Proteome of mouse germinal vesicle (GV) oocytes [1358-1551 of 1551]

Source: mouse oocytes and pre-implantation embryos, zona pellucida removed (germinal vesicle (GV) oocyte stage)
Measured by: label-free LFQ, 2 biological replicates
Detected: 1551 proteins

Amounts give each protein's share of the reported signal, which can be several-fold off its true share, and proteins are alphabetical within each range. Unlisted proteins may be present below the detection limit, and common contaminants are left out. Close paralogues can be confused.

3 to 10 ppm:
Gene,Description
Abce1,ATP-binding cassette sub-family E member 1
Acat2,"Acetyl-CoA acetyltransferase, cytosolic"
Acot9/Acot10,"Acyl-coenzyme A thioesterase 9, mitochondrial"
Acsf2,"Medium-chain acyl-CoA ligase ACSF2, mitochondrial"
Acsl4,Long-chain-fatty-acid--CoA ligase 4
Ahsa2,Activator of 90 kDa heat shock protein ATPase homolog 2
Ankrd27,Ankyrin repeat domain-containing protein 27
Anxa5,Annexin A5
Apool,MICOS complex subunit Mic27
Arhgef16,Rho guanine nucleotide exchange factor 16
Atad3a,ATPase family AAA domain-containing protein 3A
Bola1,BolA-like protein 1
Bscl2,Seipin
Bst2,Bone marrow stromal antigen 2
Btrc,F-box/WD repeat-containing protein 1A
Ca14,Carbonic anhydrase 14
Cc2d1b,Coiled-coil and C2 domain-containing protein 1B
Ccno,Cyclin-O
Clasp2/Clasp1,CLIP-associating protein 2
Csad,Cysteine sulfinic acid decarboxylase
Csnk2a2,Casein kinase II subunit alpha'
Cttn,Src substrate cortactin
Cul4a,Cullin-4A
Dclk2,Serine/threonine-protein kinase DCLK2
Dera,Deoxyribose-phosphate aldolase
Dhodh,"Dihydroorotate dehydrogenase (quinone), mitochondrial"
Dnajc11,DnaJ homolog subfamily C member 11
Dnajc19,Mitochondrial import inner membrane translocase subunit TIM14
Efl1,Elongation factor-like GTPase 1
Eif3d,Eukaryotic translation initiation factor 3 subunit D
Elac2,Zinc phosphodiesterase ELAC protein 2
Elavl1,ELAV-like protein 1
Entpd2,Ectonucleoside triphosphate diphosphohydrolase 2
Eps15,Epidermal growth factor receptor substrate 15
Eps8,Epidermal growth factor receptor kinase substrate 8
Fam83g,Protein FAM83G
Fasn,Fatty acid synthase
Fbxo38,F-box only protein 38
Fdps,Farnesyl pyrophosphate synthase
Fkbp8,Peptidyl-prolyl cis-trans isomerase FKBP8
Fubp1,Far upstream element-binding protein 1
Fxn,"Frataxin, mitochondrial"
Gcn1,Stalled ribosome sensor GCN1
Get4,Golgi to ER traffic protein 4 homolog
Gnb2,Guanine nucleotide-binding protein G(I)/G(S)/G(T) subunit beta-2
Golga7,Golgin subfamily A member 7
Gstz1,Maleylacetoacetate isomerase
Hagh,"Hydroxyacylglutathione hydrolase, mitochondrial"
Hbs1l,HBS1-like protein
Hdhd2,Haloacid dehalogenase-like hydrolase domain-containing protein 2
Hip1r,Huntingtin-interacting protein 1-related protein
Hmbs,Porphobilinogen deaminase
Hmces,Abasic site processing protein HMCES
Hypk,Huntingtin-interacting protein K
Iap,IgE-binding protein
Igsf3,Immunoglobulin superfamily member 3
Impa1,Inositol monophosphatase 1
Kcmf1,E3 ubiquitin-protein ligase KCMF1
Klhdc2,Kelch domain-containing protein 2
Kpna4,Importin subunit alpha-3
Lancl2,LanC-like protein 2
Lgalsl,Galectin-related protein
Mars1,"Methionine--tRNA ligase, cytoplasmic"
Mcat,"Malonyl-CoA-acyl carrier protein transacylase, mitochondrial"
Meak7,MTOR-associated protein MEAK7
Men1,Menin
Mindy3,Ubiquitin carboxyl-terminal hydrolase MINDY-3
Mospd1,Motile sperm domain-containing protein 1
Mtmr9,Myotubularin-related protein 9
Myo1e/Myo1f,Unconventional myosin-Ie
Myo5a,Unconventional myosin-Va
Naa15,"N-alpha-acetyltransferase 15, NatA auxiliary subunit"
Nckap1,Nck-associated protein 1
Ndufa11,NADH dehydrogenase [ubiquinone] 1 alpha subcomplex subunit 11
Nfu1,"NFU1 iron-sulfur cluster scaffold homolog, mitochondrial"
Nherf1,Na(+)/H(+) exchange regulatory cofactor NHE-RF1
Ntmt1,N-terminal Xaa-Pro-Lys N-methyltransferase 1
Nup107,Nuclear pore complex protein Nup107
Nup214,Nuclear pore complex protein Nup214
Ociad1,OCIA domain-containing protein 1
Os9,Protein OS-9
Pak1,Serine/threonine-protein kinase PAK 1
Pdcd2l,Programmed cell death protein 2-like
Pdia5,Protein disulfide-isomerase A5
Pi4k2a,Phosphatidylinositol 4-kinase type 2-alpha
Pik3c3,Phosphatidylinositol 3-kinase catalytic subunit type 3
Ppm1f,Protein phosphatase 1F
Ppp2cb,Serine/threonine-protein phosphatase 2A catalytic subunit beta isoform
Prkd1/Cdkl1/Cdkl2/…,Serine/threonine-protein kinase D1
Psmd14,26S proteasome non-ATPase regulatory subunit 14
Ptges2,Prostaglandin E synthase 2
Pygb,"Glycogen phosphorylase, brain form"
Rab32,Ras-related protein Rab-32
Rabgap1,Rab GTPase-activating protein 1
Rad51,DNA repair protein RAD51 homolog 1
Rcc2,Protein RCC2
Reep2,Receptor expression-enhancing protein 2
Rnh1,Ribonuclease inhibitor
Rrm1,Ribonucleoside-diphosphate reductase large subunit
Scfd2,Sec1 family domain-containing protein 2
Sec62,Translocation protein SEC62
Septin11,Septin-11
Sh3gl1/Sh3gl2,Endophilin-A2
Sh3glb2,Endophilin-B2
Sh3kbp1,SH3 domain-containing kinase-binding protein 1
Sirt2,NAD-dependent protein deacetylase sirtuin-2
Slc16a3,Monocarboxylate transporter 4
Snap47,Synaptosomal-associated protein 47
Snx18,Sorting nexin-18
Spast,Spastin
Specc1l,Cytospin-A
Spryd7,SPRY domain-containing protein 7
Srsf1,Serine/arginine-rich splicing factor 1
Stx18,Syntaxin-18
Stxbp2,Syntaxin-binding protein 2
Tfb1m,"Dimethyladenosine transferase 1, mitochondrial"
Them4,Acyl-coenzyme A thioesterase THEM4
Tial1,Nucleolysin TIAR
Tmem70,"Transmembrane protein 70, mitochondrial"
Tom1l2,TOM1-like protein 2
Trappc1,Trafficking protein particle complex subunit 1
Trappc11,Trafficking protein particle complex subunit 11
Tulp3,Tubby-related protein 3
Ubap2,Ubiquitin-associated protein 2
Ube2c,Ubiquitin-conjugating enzyme E2 C
Ubr3,E3 ubiquitin-protein ligase UBR3
Usp19,Ubiquitin carboxyl-terminal hydrolase 19
Usp4,Ubiquitin carboxyl-terminal hydrolase 4
Usp46,Ubiquitin carboxyl-terminal hydrolase 46
Vipas39,Spermatogenesis-defective protein 39 homolog
Vti1a,Vesicle transport through interaction with t-SNAREs homolog 1A
Wdr53,WD repeat-containing protein 53
Wipi2,WD repeat domain phosphoinositide-interacting protein 2
Xpo5,Exportin-5

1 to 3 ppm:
Gene name,Protein
Adss1,Adenylosuccinate synthetase isozyme 1
Aldh16a1,Aldehyde dehydrogenase family 16 member A1
Aldh5a1,"Succinate-semialdehyde dehydrogenase, mitochondrial"
Arln,Sarcoplasmic/endoplasmic reticulum calcium ATPase regulator ARLN
Armc8,Armadillo repeat-containing protein 8
Blvra,Biliverdin reductase A
Cers6,Ceramide synthase 6
Clint1,Clathrin interactor 1
Commd3,COMM domain-containing protein 3
Cox18,"Cytochrome c oxidase assembly protein COX18, mitochondrial"
Ddrgk1,DDRGK domain-containing protein 1
Dicer1,Endoribonuclease Dicer
Dop1a,Protein DOP1A
Drg2,Developmentally-regulated GTP-binding protein 2
Eif4g3,Eukaryotic translation initiation factor 4 gamma 3
Entpd1,Ectonucleoside triphosphate diphosphohydrolase 1
Espl1,Separin
Fadd,FAS-associated death domain protein
Faf1,FAS-associated factor 1
Fam91a1,Protein FAM91A1
Farsa,Phenylalanine--tRNA ligase alpha subunit
Hmgcl,"Hydroxymethylglutaryl-CoA lyase, mitochondrial"
Hnrnpl,Heterogeneous nuclear ribonucleoprotein L
Itgav,Integrin alpha-V
Klhl8,Kelch-like protein 8
Palm3,Paralemmin-3
Pex5,Peroxisomal targeting signal 1 receptor
Pex6,Peroxisomal ATPase PEX6
Plek,Pleckstrin
Psmb7,Proteasome subunit beta type-7
Psmg1,Proteasome assembly chaperone 1
Rars2,"Probable arginine--tRNA ligase, mitochondrial"
Rsc1a1,Regulatory solute carrier protein family 1 member 1
Snap29,Synaptosomal-associated protein 29
Spc25,Kinetochore protein Spc25
Stx7,Syntaxin-7
Ttk,Dual specificity protein kinase TTK
Ubxn2b,UBX domain-containing protein 2B
Ufl1,E3 UFM1-protein ligase 1
Vcpkmt,Protein N-lysine methyltransferase METTL21D
Wdtc1,WD and tetratricopeptide repeats protein 1
Wwc2,Protein WWC2
Yars2,"Tyrosine--tRNA ligase, mitochondrial"

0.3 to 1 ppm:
Gene,Name
Acp6,Lysophosphatidic acid phosphatase type 6
Cdr2,Cerebellar degeneration-related protein 2
Col6a5/Col6a6,Collagen alpha-5(VI) chain
Diablo,Diablo IAP-binding mitochondrial protein
Fnbp1l,Formin-binding protein 1-like
Gpaa1,GPI-anchor transamidase component GPAA1
Hook3,Protein Hook homolog 3
Inpp5k,Inositol polyphosphate 5-phosphatase K
Mon2,Protein MON2 homolog
Naprt,Nicotinate phosphoribosyltransferase
Pnpla6,Patatin-like phospholipase domain-containing protein 6
Prrc2c,Protein PRRC2C
Slc18a2,Synaptic vesicular amine transporter
Tanc1,Protein TANC1
Ttc33,Tetratricopeptide repeat protein 33

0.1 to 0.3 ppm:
Symbol,Description
Afg2a,ATPase family gene 2 protein homolog A
Fbxw11,F-box/WD repeat-containing protein 11